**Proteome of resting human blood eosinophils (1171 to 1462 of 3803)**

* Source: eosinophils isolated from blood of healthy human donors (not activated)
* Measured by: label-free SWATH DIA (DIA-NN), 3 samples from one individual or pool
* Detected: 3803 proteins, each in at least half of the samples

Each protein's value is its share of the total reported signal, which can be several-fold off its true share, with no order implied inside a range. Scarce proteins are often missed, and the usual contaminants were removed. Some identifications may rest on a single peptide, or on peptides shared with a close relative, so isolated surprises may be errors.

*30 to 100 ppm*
* A2ML1
* ABHD10
* ABHD17B
* ACAP2
* ACAT1
* ACOT7
* ADA2
* ADAM8
* ADGRE1
* ADPRH
* AHSA1
* AK3
* ALAD
* AP1S2
* AP2A1
* API5
* APOC2
* APOH
* ARHGAP17
* ARHGEF2
* ARPC1A
* ASL
* ATG7
* ATL3
* ATP1A1
* ATP5MF
* ATP5PB
* ATP6V1F
* BANF1
* BLVRB
* BST1
* BTK
* BZW1
* C4A/C4B
* CAB39
* CAMK1D
* CAMK2G
* CARD16
* CARHSP1
* CASP8
* CD300A
* CEMIP2
* CFB
* CFH
* CHMP1A
* CHMP3
* CLEC12A
* CLINT1
* COMT
* COPB2
* COPG1
* CSE1L
* CYBC1
* CYC1
* CYFIP2
* CYP27A1
* CYTH1
* DCTN1
* DDX21
* DDX6
* DECR1
* DERA
* DNAJC3
* DOCK11
* DPP7
* DYNC1I2
* DYNLRB1
* ECI1
* EFTUD2
* EIF1B/EIF1
* EIF2S1
* EIF3B
* EIF3CL/EIF3C
* EIF3F
* EIF4B
* EIF4E
* ENSA
* EPHA3/BTK
* ERLIN2
* ETFA
* ETFB
* F11R
* F2
* FAM114A2
* FGR
* FH
* FKBP8
* FNTA
* FUBP3
* FUCA2
* GARS1
* GART
* GATD3
* GHDC
* GIT2
* GLA
* GLRX3
* GLYR1
* GMIP
* GMPPA
* GOT1
* GPD1L
* GYS1
* H4C7
* HAS1
* HCFC1
* HEBP1
* HIP1
* HLA-C
* HMGN1
* HMOX2
* HNRNPUL1
* HSPA4L/HSPA4/HSPH1
* IAH1
* IFI35
* IGKV4-1
* IGLV1-47
* IKBKG
* IMMT
* IMPDH1
* IPO5
* IQGAP2
* ITGAL
* ITGAX
* ITIH4
* JAML
* JPT1
* KBTBD11
* KIF5B
* KLC1
* KRR1
* LAP3
* LSM2
* LUC7L2
* LYPLA2
* MANF
* MAPKAPK2/MAPKAPK3
* MAT2A
* ME2
* MECP2
* MINDY1
* MOB4
* MTA2
* MYDGF
* NACA
* NAT14
* NAXE
* NDUFS4
* NFKB1
* NIPSNAP3A
* NIT1
* NNT
* NOP56
* NOP58
* NSFL1C
* NUMA1
* NUP210
* PACS1
* PARP1
* PBXIP1
* PCNA
* PCNP
* PDLIM7
* PFDN2
* PGRMC2
* PIK3CD
* PKN1
* PLBD2
* PML
* PPM1A
* PPP2R2A
* PPP3R1
* PPP6C
* PPP6R1
* PREP
* PREX1
* PRKAA1
* PRKACA/PRKACB
* PRKAG1
* PSMB6
* PSMC2
* PSMC4
* PSMD1
* PSMD11
* PSMD12
* PSMD13
* PSMD14
* PSMD4
* PSTPIP1
* PTK2B
* PTPN18
* PTPRE
* PXN
* PYGB
* QDPR
* RAB11FIP1
* RAB31/RAB22A
* RAB32
* RAB4A/RAB4B
* RAC1
* RAD21
* RAP2B/RAP2C
* RASAL3
* RBM3
* RCC1
* RFLNB
* RNASET2
* RPA2
* RPL11
* RPL13A
* RPL15
* RPL17
* RPL23
* RPL27
* RPL34
* RPL35A
* RPL5
* RPL7A
* RPS17
* RTRAF
* RUFY1
* SACM1L
* SAE1
* SAFB
* SAMSN1
* SCCPDH
* SCFD1
* SDHA
* SEC11A
* SEC13
* SELENOH
* SEPHS1
* SF3A1
* SF3B1
* SH3GL1
* SH3GLB1
* SMC1A
* SMC3
* SMS
* SNRPA1
* SNRPF
* SNX1
* SOD2
* SPART
* SPCS2
* SPNS3
* SQOR
* SRRM2
* SRRT
* SRSF6
* SSR1
* SSR4
* STAT1
* STOM
* STRN
* STXBP3
* SUCLG1
* SUMO1
* SYNGR2
* TAP1
* TBC1D10C
* TBCE
* THEMIS2
* TIA1/TIAL1
* TKFC
* TLN2
* TM7SF3
* TMED10
* TMED2
* TMED4
* TMSB4X
* TNFAIP8L2
* TNPO1
* TOR1A
* TPP2
* TPT1
* TSTD1
* TUBB1
* TXNDC5
* UBL5
* UBR4
* UCHL3
* UFL1
* UQCRFS1
* USP15
* UTRN
* VAMP2/VAMP3
* VAMP3
* VAV1
* VPS4A
* XPO1
* YBX3/YBX1